## Arginase (aga-1) in Neurospora crassa [P33280]

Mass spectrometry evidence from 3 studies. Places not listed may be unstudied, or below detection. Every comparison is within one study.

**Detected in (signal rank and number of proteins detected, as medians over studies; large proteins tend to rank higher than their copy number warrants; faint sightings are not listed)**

- cultured cells | no. 410 of 3200 (2 studies, 100 to 710)
- mycelium | no. 620 of 3600 (1 study)
- conidia | no. 630 of 3600 (1 study)